Aminopeptidase M1-B (Os08g0398700), Oryza sativa [Q0J5V5]

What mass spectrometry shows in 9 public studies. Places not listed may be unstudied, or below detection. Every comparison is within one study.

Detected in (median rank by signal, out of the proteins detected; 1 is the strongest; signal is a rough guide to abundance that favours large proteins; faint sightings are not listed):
anther — #120 of 1700 (1 study)
seedling — #290 of 4200 (1 study)
seed — #510 of 6000 (1 study)
shoot — #550 of 4300 (1 study)
shoot (Oryza sativa with Rhizoctonia solani) — #560 of 4300 (1 study)
leaf — #720 of 6800 (6 studies, 410 to 4600)
leaf (Oryza sativa with Magnaporthe oryzae) — #590 of 2300 (1 study)

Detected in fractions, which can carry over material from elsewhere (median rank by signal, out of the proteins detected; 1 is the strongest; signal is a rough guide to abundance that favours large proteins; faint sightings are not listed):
shoot, extracellular vesicles (Oryza sativa with Rhizoctonia solani) — #810 of 3300 (1 study)
shoot, extracellular vesicles — #900 of 3900 (1 study)

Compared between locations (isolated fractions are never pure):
seed vs leaf [Oryza sativa]: 1.5x higher (n=3)